Bos taurus mRNA export factor (RAE1)

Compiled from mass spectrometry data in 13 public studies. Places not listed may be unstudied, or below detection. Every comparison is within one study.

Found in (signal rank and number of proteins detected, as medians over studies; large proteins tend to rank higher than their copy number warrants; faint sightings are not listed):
• myoblasts; no. 500 of 4800 (1 study)
• submandibular gland; no. 1100 of 3100 (1 study)
• sperm; no. 890 of 1700 (3 studies, 770 to 970)
• embryo; no. 1200 of 1700 (1 study)
• anterior pituitary; no. 1800 of 3800 (1 study)
• rumen epithelium; no. 1800 of 3000 (1 study)
• granulosa cells; no. 2200 of 4100 (1 study)
• testis; no. 2400 of 4400 (1 study)
• arcuate nucleus; no. 2900 of 4300 (1 study)
• kidney; no. 3600 of 5200 (1 study)

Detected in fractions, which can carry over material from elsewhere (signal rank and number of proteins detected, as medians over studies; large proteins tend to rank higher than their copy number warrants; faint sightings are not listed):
• endometrium, decellularized extracellular matrix; no. 180 of 1900 (1 study)
• oviduct, decellularized extracellular matrix; no. 300 of 2500 (1 study)
• ovarian cortex, decellularized extracellular matrix; no. 310 of 1900 (1 study)
• ovarian medulla, decellularized extracellular matrix; no. 380 of 2200 (1 study)

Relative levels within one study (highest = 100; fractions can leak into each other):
• endometrium decellularized extracellular matrix 100, ovarian cortex decellularized extracellular matrix 56, oviduct decellularized extracellular matrix 56, ovarian medulla decellularized extracellular matrix 37

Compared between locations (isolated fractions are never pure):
• endometrium vs oviduct [Bos taurus decellularized extracellular matrix]: 1.7-fold higher (n=10)